Protein content of small extracellular vesicles from unstimulated human 16HBE14o- bronchial epithelial cells [1-415 of 831]

Small extracellular vesicles were collected from the immortalized human bronchial epithelial line 16HBE14o-, grown on Transwell filters, and analysed by label-free proteomics. These cells received no treatment. In the wider experiment they serve as the comparison for cells exposed to poly(I:C), a synthetic double-stranded RNA that mimics viral infection by triggering TLR3 antiviral signalling. Small and large vesicles were separated and profiled on their own.

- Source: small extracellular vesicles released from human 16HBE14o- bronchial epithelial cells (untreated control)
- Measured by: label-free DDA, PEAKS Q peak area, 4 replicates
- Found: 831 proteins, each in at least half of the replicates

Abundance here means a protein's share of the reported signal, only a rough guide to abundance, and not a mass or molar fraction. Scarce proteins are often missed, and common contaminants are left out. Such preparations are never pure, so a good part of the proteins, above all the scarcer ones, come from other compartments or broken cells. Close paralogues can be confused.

1. Glyceraldehyde-3-phosphate dehydrogenase (GAPDH); 5.9%
2. Histone H4 (H4C1); 5.2%
3. Fibronectin (FN1); 4.9%
4. Synaptic vesicle membrane protein VAT-1 homolog (VAT1); 4.8%
5. Galectin-3-binding protein (LGALS3BP); 4.2%
6. Pyruvate kinase PKM (PKM); 2.8%
7. Histone H2A type 1-J (H2AC14); 2.8%
8. Keratin, type II cytoskeletal 8 (KRT8); 1.5%
9. Clathrin heavy chain 1 (CLTC); 1.4%
10. Transitional endoplasmic reticulum ATPase (VCP); 1.3%
11. Small ribosomal subunit protein RACK1 (RACK1); 1.1%
12. Alpha-enolase (ENO1); 1.1%
13. Small ribosomal subunit protein uS3 (RPS3); 1%
14. Fructose-bisphosphate aldolase A (ALDOA); 0.98%
15. Thrombospondin-1 (THBS1); 0.9%
16. Small ribosomal subunit protein uS2 (RPSA); 0.88%
17. Heat shock cognate 71 kDa protein (HSPA8); 0.84%
18. GTP-binding nuclear protein Ran (RAN); 0.75%
19. Ubiquitin-ribosomal protein eS31 fusion protein (RPS27A); 0.72%
20. Tubulin beta chain (TUBB); 0.72%
21. 14-3-3 protein zeta/delta (YWHAZ); 0.72%
22. Elongation factor 1-alpha 1 (EEF1A1); 0.69%
23. Heat shock protein HSP 90-beta (HSP90AB1); 0.64%
24. Triosephosphate isomerase (TPI1); 0.64%
25. Heat shock protein beta-1 (HSPB1); 0.63%
26. Profilin-1 (PFN1); 0.6%
27. L-lactate dehydrogenase A chain (LDHA); 0.6%
28. Fatty acid synthase (FASN); 0.59%
29. Small ribosomal subunit protein uS4 (RPS9); 0.56%
30. Small ribosomal subunit protein eS6 (RPS6); 0.56%
31. Histone H2B type 1-K (H2BC12); 0.56%
32. Elongation factor 1-gamma (EEF1G); 0.55%
33. Protein-glutamine gamma-glutamyltransferase 2 (TGM2); 0.54%
34. Small ribosomal subunit protein eS4, X isoform (RPS4X); 0.53%
35. Keratin, type I cytoskeletal 18 (KRT18); 0.51%
36. Peptidyl-prolyl cis-trans isomerase A (PPIA); 0.5%
37. Small ribosomal subunit protein eS1 (RPS3A); 0.5%
38. Actin, cytoplasmic 1 (ACTB); 0.5%
39. Small ribosomal subunit protein uS5 (RPS2); 0.5%
40. Ezrin (EZR); 0.5%
41. Small ribosomal subunit protein uS9 (RPS16); 0.49%
42. Proteasome subunit beta type-3 (PSMB3); 0.47%
43. Small ribosomal subunit protein eS12 (RPS12); 0.47%
44. Cofilin-1 (CFL1); 0.44%
45. Small ribosomal subunit protein eS8 (RPS8); 0.43%
46. Annexin A2 (ANXA2); 0.4%
47. C-1-tetrahydrofolate synthase, cytoplasmic (MTHFD1); 0.4%
48. Syndecan-4 (SDC4); 0.38%
49. Proteasome subunit alpha type-1 (PSMA1); 0.36%
50. Adenosylhomocysteinase (AHCY); 0.36%
51. ATP-dependent RNA helicase A (DHX9); 0.36%
52. Large ribosomal subunit protein uL18 (RPL5); 0.36%
53. Protein S100-A11 (S100A11); 0.35%
54. Elongation factor 2 (EEF2); 0.34%
55. Heat shock protein HSP 90-alpha (HSP90AA1); 0.33%
56. 14-3-3 protein epsilon (YWHAE); 0.32%
57. Aspartate--tRNA ligase, cytoplasmic (DARS1); 0.32%
58. Glutathione S-transferase P (GSTP1); 0.32%
59. Nucleolin (NCL); 0.3%
60. T-complex protein 1 subunit beta (CCT2); 0.3%
61. Filamin-B (FLNB); 0.3%
62. Small ribosomal subunit protein uS13 (RPS18); 0.3%
63. Endoplasmic reticulum chaperone BiP (HSPA5); 0.29%
64. Small ribosomal subunit protein uS17 (RPS11); 0.29%
65. Heterogeneous nuclear ribonucleoproteins C1/C2 (HNRNPC); 0.29%
66. Small ribosomal subunit protein uS7 (RPS5); 0.29%
67. Heterogeneous nuclear ribonucleoprotein U (HNRNPU); 0.28%
68. Chloride intracellular channel protein 1 (CLIC1); 0.28%
69. Cytoplasmic dynein 1 heavy chain 1 (DYNC1H1); 0.28%
70. Heat shock 70 kDa protein 4 (HSPA4); 0.27%
71. Phosphoglycerate kinase 1 (PGK1); 0.27%
72. Large ribosomal subunit protein eL13 (RPL13); 0.27%
73. Peroxiredoxin-1 (PRDX1); 0.27%
74. Nucleophosmin (NPM1); 0.27%
75. Large ribosomal subunit protein P2 (RPLP2); 0.27%
76. Agrin (AGRN); 0.26%
77. Tumor-associated calcium signal transducer 2 (TACSTD2); 0.26%
78. Ribosomal L1 domain-containing protein 1 (RSL1D1); 0.25%
79. Cathepsin D (CTSD); 0.25%
80. Serine/arginine-rich splicing factor 2 (SRSF2); 0.25%
81. Ferritin heavy chain (FTH1); 0.25%
82. Caspase recruitment domain-containing protein 14 (CARD14); 0.24%
83. Large ribosomal subunit protein uL4 (RPL4); 0.24%
84. Proteasome subunit alpha type-7 (PSMA7); 0.24%
85. Desmoplakin (DSP); 0.24%
86. Small ribosomal subunit protein eS21 (RPS21); 0.23%
87. Large ribosomal subunit protein uL13 (RPL13A); 0.23%
88. T-complex protein 1 subunit alpha (TCP1); 0.23%
89. Small ribosomal subunit protein eS19 (RPS19); 0.23%
90. Large ribosomal subunit protein uL10 (RPLP0); 0.23%
91. Small ribosomal subunit protein eS25 (RPS25); 0.23%
92. Protein disulfide-isomerase A3 (PDIA3); 0.22%
93. Small ribosomal subunit protein eS7 (RPS7); 0.22%
94. Small ribosomal subunit protein uS15 (RPS13); 0.22%
95. Large ribosomal subunit protein eL8 (RPL7A); 0.21%
96. Protein S100-A6 (S100A6); 0.21%
97. Actin, cytoplasmic 2 (ACTG1); 0.21%
98. T-complex protein 1 subunit theta (CCT8); 0.21%
99. Large ribosomal subunit protein uL3 (RPL3); 0.21%
100. Large ribosomal subunit protein eL6 (RPL6); 0.2%
101. Small ribosomal subunit protein eS24 (RPS24); 0.2%
102. Heterogeneous nuclear ribonucleoprotein D0 (HNRNPD); 0.2%
103. Bifunctional purine biosynthesis protein ATIC (ATIC); 0.2%
104. Large ribosomal subunit protein eL15 (RPL15); 0.2%
105. Junction plakoglobin (JUP); 0.2%
106. Large ribosomal subunit protein uL30 (RPL7); 0.2%
107. Histone H2B type 1-J (H2BC11); 0.19%
108. CD9 antigen (CD9); 0.19%
109. Small ribosomal subunit protein eS17 (RPS17); 0.19%
110. Annexin A3 (ANXA3); 0.19%
111. Tubulin beta-3 chain (TUBB3); 0.18%
112. T-complex protein 1 subunit gamma (CCT3); 0.18%
113. Alpha-actinin-4 (ACTN4); 0.17%
114. T-complex protein 1 subunit eta (CCT7); 0.17%
115. Heterogeneous nuclear ribonucleoprotein K (HNRNPK); 0.17%
116. Filamin-A (FLNA); 0.16%
117. Proteasome subunit beta type-4 (PSMB4); 0.16%
118. Keratin, type I cytoskeletal 19 (KRT19); 0.16%
119. Exportin-2 (CSE1L); 0.16%
120. Large ribosomal subunit protein eL14 (RPL14); 0.16%
121. Eukaryotic initiation factor 4A-III (EIF4A3); 0.15%
122. Histone H1.5 (H1-5); 0.15%
123. Transferrin receptor protein 1 (TFRC); 0.15%
124. ATP-citrate synthase (ACLY); 0.15%
125. Platelet-activating factor acetylhydrolase IB subunit alpha1 (PAFAH1B3); 0.15%
126. Small ribosomal subunit protein eS28 (RPS28); 0.15%
127. Large ribosomal subunit protein eL33 (RPL35A); 0.15%
128. Proteasome subunit alpha type-3 (PSMA3); 0.15%
129. Neutral alpha-glucosidase AB (GANAB); 0.14%
130. Large ribosomal subunit protein uL15 (RPL27A); 0.14%
131. Basement membrane-specific heparan sulfate proteoglycan core protein (HSPG2); 0.14%
132. Prothymosin alpha (PTMA); 0.14%
133. Apolipoprotein E (APOE); 0.14%
134. T-complex protein 1 subunit delta (CCT4); 0.14%
135. Ras GTPase-activating-like protein IQGAP1 (IQGAP1); 0.14%
136. Tubulin beta-4B chain (TUBB4B); 0.14%
137. Large ribosomal subunit protein uL2 (RPL8); 0.14%
138. Calpain-1 catalytic subunit (CAPN1); 0.14%
139. Structural maintenance of chromosomes protein 3 (SMC3); 0.13%
140. Glucose-6-phosphate isomerase (GPI); 0.13%
141. Major vault protein (MVP); 0.13%
142. Peroxiredoxin-5, mitochondrial (PRDX5); 0.13%
143. Heterogeneous nuclear ribonucleoproteins A2/B1 (HNRNPA2B1); 0.13%
144. Eukaryotic initiation factor 4A-I (EIF4A1); 0.13%
145. Puromycin-sensitive aminopeptidase (NPEPPS); 0.13%
146. Histone H1.2 (H1-2); 0.13%
147. Annexin A1 (ANXA1); 0.13%
148. Proteasome subunit alpha type-4 (PSMA4); 0.13%
149. Ubiquitin-like modifier-activating enzyme 1 (UBA1); 0.12%
150. Small ribosomal subunit protein uS11 (RPS14); 0.12%
151. Proteasome subunit alpha type-5 (PSMA5); 0.12%
152. Proteasome subunit alpha type-6 (PSMA6); 0.12%
153. Peroxiredoxin-6 (PRDX6); 0.12%
154. Protein arginine N-methyltransferase 1 (PRMT1); 0.11%
155. 14-3-3 protein beta/alpha (YWHAB); 0.11%
156. Serine/threonine-protein phosphatase 2A catalytic subunit alpha isoform (PPP2CA); 0.11%
157. 14-3-3 protein sigma (SFN); 0.11%
158. Small ribosomal subunit protein uS10 (RPS20); 0.11%
159. Large ribosomal subunit protein eL27 (RPL27); 0.11%
160. Heterogeneous nuclear ribonucleoprotein A1 (HNRNPA1); 0.11%
161. Heat shock 70 kDa protein 1A (HSPA1A); 0.11%
162. Small ribosomal subunit protein uS12 (RPS23); 0.11%
163. DNA replication licensing factor MCM2 (MCM2); 0.11%
164. Proteasome subunit beta type-1 (PSMB1); 0.1%
165. Large ribosomal subunit protein uL22 (RPL17); 0.1%
166. Large ribosomal subunit protein eL19 (RPL19); 0.1%
167. T-complex protein 1 subunit zeta (CCT6A); 0.1%
168. Small ribosomal subunit protein uS8 (RPS15A); 0.1%
169. Small nuclear ribonucleoprotein Sm D3 (SNRPD3); 0.1%
170. DNA replication licensing factor MCM7 (MCM7); 0.1%
171. Large ribosomal subunit protein eL20 (RPL18A); 0.1%
172. Small ribosomal subunit protein eS10 (RPS10); 0.1%
173. Tubulin alpha-4A chain (TUBA4A); 0.1%
174. Proteasome subunit beta type-2 (PSMB2); 0.1%
175. Alpha-actinin-1 (ACTN1); 0.099%
176. Dipeptidyl peptidase 4 (DPP4); 0.097%
177. Y-box-binding protein 1 (YBX1); 0.095%
178. Large ribosomal subunit protein eL18 (RPL18); 0.094%
179. Transgelin-2 (TAGLN2); 0.093%
180. DNA-directed RNA polymerase II subunit RPB1 (POLR2A); 0.09%
181. D-3-phosphoglycerate dehydrogenase (PHGDH); 0.09%
182. Protein disulfide-isomerase A4 (PDIA4); 0.09%
183. Adenine phosphoribosyltransferase (APRT); 0.09%
184. DNA replication licensing factor MCM3 (MCM3); 0.088%
185. Large ribosomal subunit protein uL5 (RPL11); 0.088%
186. Proteasome subunit beta type-6 (PSMB6); 0.087%
187. Tubulin beta-6 chain (TUBB6); 0.086%
188. FACT complex subunit SPT16 (SUPT16H); 0.086%
189. Importin subunit beta-1 (KPNB1); 0.084%
190. X-ray repair cross-complementing protein 6 (XRCC6); 0.083%
191. Large ribosomal subunit protein uL16 (RPL10); 0.083%
192. DNA replication licensing factor MCM5 (MCM5); 0.081%
193. Large ribosomal subunit protein uL11 (RPL12); 0.08%
194. Intercellular adhesion molecule 1 (ICAM1); 0.08%
195. Interleukin enhancer-binding factor 3 (ILF3); 0.079%
196. CD109 antigen (CD109); 0.078%
197. Isoleucine--tRNA ligase, cytoplasmic (IARS1); 0.077%
198. Complement C3 (C3); 0.074%
199. Protein SET (SET); 0.073%
200. ADP-ribosylation factor 3 (ARF3); 0.072%
201. Protein S100-A8 (S100A8); 0.072%
202. Retinoic acid-induced protein 3 (GPRC5A); 0.072%
203. Histone H2A.Z (H2AZ1); 0.072%
204. WD repeat-containing protein 1 (WDR1); 0.072%
205. Large ribosomal subunit protein eL22 (RPL22); 0.071%
206. Large ribosomal subunit protein uL6 (RPL9); 0.068%
207. Glucose-6-phosphate 1-dehydrogenase (G6PD); 0.067%
208. Myosin-9 (MYH9); 0.067%
209. Prelamin-A/C (LMNA); 0.066%
210. Large ribosomal subunit protein eL36 (RPL36); 0.066%
211. Histone H1.3 (H1-3); 0.066%
212. Protein disulfide-isomerase (P4HB); 0.065%
213. T-complex protein 1 subunit epsilon (CCT5); 0.065%
214. UV excision repair protein RAD23 homolog B (RAD23B); 0.065%
215. Activated RNA polymerase II transcriptional coactivator p15 (SUB1); 0.065%
216. Cystatin-B (CSTB); 0.065%
217. Myosin light polypeptide 6 (MYL6); 0.065%
218. Small nuclear ribonucleoprotein Sm D2 (SNRPD2); 0.065%
219. Laminin subunit alpha-5 (LAMA5); 0.065%
220. X-ray repair cross-complementing protein 5 (XRCC5); 0.063%
221. Transcription intermediary factor 1-beta (TRIM28); 0.063%
222. Fatty acid-binding protein 5 (FABP5); 0.063%
223. EH domain-containing protein 1 (EHD1); 0.062%
224. Probable ATP-dependent RNA helicase DDX17 (DDX17); 0.061%
225. Macrophage migration inhibitory factor (MIF); 0.061%
226. Barrier-to-autointegration factor (BANF1); 0.061%
227. Large ribosomal subunit protein eL34 (RPL34); 0.061%
228. Peroxidasin homolog (PXDN); 0.06%
229. Bifunctional glutamate/proline--tRNA ligase (EPRS1); 0.06%
230. 26S proteasome regulatory subunit 8 (PSMC5); 0.058%
231. Regulator of chromosome condensation (RCC1); 0.058%
232. Parkinson disease protein 7 (PARK7); 0.058%
233. Large ribosomal subunit protein uL14 (RPL23); 0.058%
234. 14-3-3 protein theta (YWHAQ); 0.058%
235. Fructose-bisphosphate aldolase C (ALDOC); 0.057%
236. Calmodulin-2 (CALM2); 0.056%
237. Proteasome subunit alpha type-2 (PSMA2); 0.055%
238. Eukaryotic translation initiation factor 2 subunit 3 (EIF2S3); 0.055%
239. Peptidyl-prolyl cis-trans isomerase B (PPIB); 0.055%
240. Serine hydroxymethyltransferase, cytosolic (SHMT1); 0.055%
241. Small ribosomal subunit protein eS26 (RPS26); 0.054%
242. Calreticulin (CALR); 0.054%
243. FACT complex subunit SSRP1 (SSRP1); 0.054%
244. DNA-dependent protein kinase catalytic subunit (PRKDC); 0.053%
245. Proteasome subunit beta type-7 (PSMB7); 0.053%
246. Disheveled-associated activator of morphogenesis 2 (DAAM2); 0.053%
247. Insulin-like growth factor-binding protein 3 (IGFBP3); 0.052%
248. Splicing factor U2AF 35 kDa subunit (U2AF1); 0.052%
249. Small ribosomal subunit protein uS14 (RPS29); 0.052%
250. Eukaryotic translation initiation factor 3 subunit L (EIF3L); 0.052%
251. ATP-dependent RNA helicase DHX15 (DHX15); 0.052%
252. Chloride intracellular channel protein 4 (CLIC4); 0.051%
253. Keratin, type II cytoskeletal 7 (KRT7); 0.051%
254. Neutrophil gelatinase-associated lipocalin (LCN2); 0.051%
255. EF-hand domain-containing protein D1 (EFHD1); 0.051%
256. 6-phosphogluconolactonase (PGLS); 0.05%
257. 26S proteasome regulatory subunit 7 (PSMC2); 0.05%
258. Phenylalanine--tRNA ligase alpha subunit (FARSA); 0.05%
259. Proliferating cell nuclear antigen (PCNA); 0.05%
260. Alkaline phosphatase, placental type (ALPP); 0.05%
261. Histone H1.0 (H1-0); 0.05%
262. Thioredoxin (TXN); 0.049%
263. Endoplasmin (HSP90B1); 0.048%
264. Serine/threonine-protein phosphatase 2A 65 kDa regulatory subunit A alpha isoform (PPP2R1A); 0.048%
265. Stress-induced-phosphoprotein 1 (STIP1); 0.047%
266. Exportin-1 (XPO1); 0.046%
267. E3 ubiquitin-protein ligase UBR4 (UBR4); 0.046%
268. Solute carrier family 2, facilitated glucose transporter member 3 (SLC2A3); 0.045%
269. Calpain small subunit 1 (CAPNS1); 0.045%
270. High mobility group protein HMG-I/HMG-Y (HMGA1); 0.043%
271. Protein DEK (DEK); 0.043%
272. Vacuolar protein sorting-associated protein VTA1 homolog (VTA1); 0.043%
273. Epithelial cell adhesion molecule (EPCAM); 0.043%
274. Cell division control protein 42 homolog (CDC42); 0.043%
275. 26S proteasome non-ATPase regulatory subunit 1 (PSMD1); 0.043%
276. Large ribosomal subunit protein eL28 (RPL28); 0.042%
277. Elongation factor 1-delta (EEF1D); 0.042%
278. Neuroblast differentiation-associated protein AHNAK (AHNAK); 0.041%
279. Adenylyl cyclase-associated protein 1 (CAP1); 0.041%
280. 26S proteasome regulatory subunit 6A (PSMC3); 0.041%
281. Mitogen-activated protein kinase 3 (MAPK3); 0.041%
282. Glycogen phosphorylase, liver form (PYGL); 0.04%
283. 14 kDa phosphohistidine phosphatase (PHPT1); 0.04%
284. Nascent polypeptide-associated complex subunit alpha, muscle-specific form (NACA); 0.039%
285. Vinculin (VCL); 0.039%
286. RNA-binding motif protein, X chromosome (RBMX); 0.038%
287. Choline transporter-like protein 2 (SLC44A2); 0.038%
288. Laminin subunit gamma-1 (LAMC1); 0.038%
289. 26S proteasome non-ATPase regulatory subunit 2 (PSMD2); 0.038%
290. Integrin beta-1 (ITGB1); 0.038%
291. Charged multivesicular body protein 4b (CHMP4B); 0.037%
292. Enhancer of rudimentary homolog (ERH); 0.037%
293. Eukaryotic translation initiation factor 3 subunit A (EIF3A); 0.037%
294. Protein S100-A9 (S100A9); 0.037%
295. L-lactate dehydrogenase B chain (LDHB); 0.037%
296. DNA replication licensing factor MCM4 (MCM4); 0.036%
297. Large ribosomal subunit protein eL30 (RPL30); 0.036%
298. Proteasome subunit beta type-9 (PSMB9); 0.036%
299. Interleukin enhancer-binding factor 2 (ILF2); 0.036%
300. Myristoylated alanine-rich C-kinase substrate (MARCKS); 0.036%
301. Tubulin alpha-1C chain (TUBA1C); 0.036%
302. Creatine kinase U-type, mitochondrial (CKMT1A); 0.036%
303. Proliferation-associated protein 2G4 (PA2G4); 0.036%
304. Spectrin alpha chain, non-erythrocytic 1 (SPTAN1); 0.035%
305. Serine/arginine-rich splicing factor 1 (SRSF1); 0.035%
306. Thymosin beta-10 (TMSB10); 0.035%
307. Clathrin light chain B (CLTB); 0.035%
308. Stress-70 protein, mitochondrial (HSPA9); 0.035%
309. Prosaposin (PSAP); 0.035%
310. Mitotic checkpoint protein BUB3 (BUB3); 0.034%
311. Nucleolar protein 56 (NOP56); 0.034%
312. Myosin-14 (MYH14); 0.034%
313. Large ribosomal subunit protein uL23 (RPL23A); 0.034%
314. F-actin-capping protein subunit beta (CAPZB); 0.033%
315. Catenin alpha-1 (CTNNA1); 0.033%
316. F-actin-capping protein subunit alpha-1 (CAPZA1); 0.033%
317. Heterogeneous nuclear ribonucleoprotein M (HNRNPM); 0.033%
318. Coatomer subunit alpha (COPA); 0.033%
319. Citrate synthase, mitochondrial (CS); 0.033%
320. Proteasome activator complex subunit 2 (PSME2); 0.032%
321. Proteasome subunit beta type-5 (PSMB5); 0.032%
322. Eukaryotic translation elongation factor 1 epsilon-1 (EEF1E1); 0.032%
323. Mitogen-activated protein kinase 1 (MAPK1); 0.032%
324. 26S proteasome regulatory subunit 10B (PSMC6); 0.032%
325. U1 small nuclear ribonucleoprotein 70 kDa (SNRNP70); 0.032%
326. Phosphatidylethanolamine-binding protein 1 (PEBP1); 0.032%
327. N-acetylneuraminate-9-phosphate synthase (NANS); 0.032%
328. Large ribosomal subunit protein eL31 (RPL31); 0.032%
329. Heterogeneous nuclear ribonucleoprotein A3 (HNRNPA3); 0.032%
330. Poly(rC)-binding protein 1 (PCBP1); 0.031%
331. Glycogenin-1 (GYG1); 0.031%
332. Eukaryotic translation initiation factor 2 subunit 2 (EIF2S2); 0.031%
333. Cadherin-1 (CDH1); 0.031%
334. Bifunctional phosphoribosylaminoimidazole carboxylase/phosphoribosylaminoimidazole succinocarboxamide synthetase (PAICS); 0.031%
335. Heterogeneous nuclear ribonucleoprotein F (HNRNPF); 0.031%
336. Large ribosomal subunit protein uL29 (RPL35); 0.03%
337. Poly [ADP-ribose] polymerase 1 (PARP1); 0.03%
338. DNA damage-binding protein 1 (DDB1); 0.03%
339. ATP-dependent 6-phosphofructokinase, platelet type (PFKP); 0.03%
340. Eukaryotic translation initiation factor 3 subunit M (EIF3M); 0.03%
341. 26S proteasome non-ATPase regulatory subunit 13 (PSMD13); 0.03%
342. RuvB-like 1 (RUVBL1); 0.028%
343. Microtubule-associated protein RP/EB family member 1 (MAPRE1); 0.028%
344. Malate dehydrogenase, mitochondrial (MDH2); 0.028%
345. Ras-related protein Rab-7a (RAB7A); 0.028%
346. DNA topoisomerase 1 (TOP1); 0.028%
347. Cyclin-dependent kinase 1 (CDK1); 0.028%
348. Staphylococcal nuclease domain-containing protein 1 (SND1); 0.028%
349. Eukaryotic translation initiation factor 6 (EIF6); 0.027%
350. 26S proteasome non-ATPase regulatory subunit 3 (PSMD3); 0.027%
351. Malate dehydrogenase, cytoplasmic (MDH1); 0.027%
352. Glutamine--fructose-6-phosphate aminotransferase [isomerizing] 1 (GFPT1); 0.027%
353. Carbonyl reductase [NADPH] 1 (CBR1); 0.027%
354. Splicing factor 3B subunit 3 (SF3B3); 0.027%
355. DNA replication licensing factor MCM6 (MCM6); 0.026%
356. Vacuolar protein sorting-associated protein 35 (VPS35); 0.026%
357. Eukaryotic translation initiation factor 5A-1 (EIF5A); 0.026%
358. Flavin reductase (NADPH) (BLVRB); 0.026%
359. Eukaryotic translation initiation factor 3 subunit F (EIF3F); 0.026%
360. Ubiquitin-like FUBI-ribosomal protein eS30 fusion protein (FAU); 0.026%
361. Eukaryotic translation initiation factor 3 subunit E (EIF3E); 0.025%
362. Thymosin beta-4 (TMSB4X); 0.025%
363. Plastin-3 (PLS3); 0.025%
364. Phosphoribosylformylglycinamidine synthase (PFAS); 0.024%
365. Eukaryotic translation initiation factor 3 subunit I (EIF3I); 0.024%
366. Heterogeneous nuclear ribonucleoprotein Q (SYNCRIP); 0.024%
367. Profilin-2 (PFN2); 0.024%
368. N-alpha-acetyltransferase 15, NatA auxiliary subunit (NAA15); 0.023%
369. Large ribosomal subunit protein uL1 (RPL10A); 0.023%
370. Flap endonuclease 1 (FEN1); 0.023%
371. Cullin-associated NEDD8-dissociated protein 1 (CAND1); 0.023%
372. Claudin-1 (CLDN1); 0.023%
373. Lysyl oxidase homolog 2 (LOXL2); 0.023%
374. Heterogeneous nuclear ribonucleoprotein R (HNRNPR); 0.023%
375. Tubulin--tyrosine ligase-like protein 12 (TTLL12); 0.023%
376. Alanine--tRNA ligase, cytoplasmic (AARS1); 0.023%
377. Purine nucleoside phosphorylase (PNP); 0.023%
378. Aflatoxin B1 aldehyde reductase member 2 (AKR7A2); 0.023%
379. Transaldolase (TALDO1); 0.023%
380. Small nuclear ribonucleoprotein E (SNRPE); 0.023%
381. Eukaryotic translation initiation factor 2 subunit 1 (EIF2S1); 0.022%
382. Actin-related protein 2/3 complex subunit 4 (ARPC4); 0.022%
383. Superoxide dismutase [Cu-Zn] (SOD1); 0.022%
384. 26S proteasome non-ATPase regulatory subunit 14 (PSMD14); 0.022%
385. Large ribosomal subunit protein eL43 (RPL37A); 0.022%
386. Annexin A11 (ANXA11); 0.022%
387. 10 kDa heat shock protein, mitochondrial (HSPE1); 0.022%
388. U5 small nuclear ribonucleoprotein 200 kDa helicase (SNRNP200); 0.021%
389. Utrophin (UTRN); 0.021%
390. Heterogeneous nuclear ribonucleoprotein U-like protein 2 (HNRNPUL2); 0.021%
391. Gelsolin (GSN); 0.021%
392. 26S proteasome non-ATPase regulatory subunit 12 (PSMD12); 0.021%
393. Eukaryotic translation initiation factor 3 subunit C (EIF3C); 0.021%
394. Polypyrimidine tract-binding protein 1 (PTBP1); 0.021%
395. Large ribosomal subunit protein eL32 (RPL32); 0.021%
396. Argininosuccinate synthase (ASS1); 0.021%
397. Transketolase (TKT); 0.02%
398. Core histone macro-H2A.1 (MACROH2A1); 0.02%
399. Myosin regulatory light chain 12A (MYL12A); 0.02%
400. RuvB-like 2 (RUVBL2); 0.02%
401. Programmed cell death 6-interacting protein (PDCD6IP); 0.02%
402. Laminin subunit beta-1 (LAMB1); 0.019%
403. Proteasome activator complex subunit 1 (PSME1); 0.019%
404. CCN family member 1 (CCN1); 0.019%
405. Elongation factor 1-beta (EEF1B2); 0.019%
406. Large ribosomal subunit protein uL24 (RPL26); 0.019%
407. SERPINE1 mRNA-binding protein 1 (SERBP1); 0.019%
408. Mesothelin (MSLN); 0.019%
409. Serine hydroxymethyltransferase, mitochondrial (SHMT2); 0.019%
410. EH domain-containing protein 4 (EHD4); 0.019%
411. Sulfotransferase 2B1 (SULT2B1); 0.019%
412. 5'-nucleotidase (NT5E); 0.019%
413. Phosphoglycerate mutase 1 (PGAM1); 0.019%
414. UTP--glucose-1-phosphate uridylyltransferase (UGP2); 0.019%
415. High mobility group protein B1 (HMGB1); 0.019%

Glycolytic enzymes rank high, among them GAPDH, pyruvate kinase PKM, alpha-enolase, aldolase A, triosephosphate isomerase and lactate dehydrogenase A. Galectin-3-binding protein, a common vesicle cargo, is also near the top, along with core histones and many small ribosomal subunit proteins. Fibronectin and thrombospondin-1 are prominent, which fits material released into the extracellular space, though vesicle preparations can carry co-isolated secreted proteins.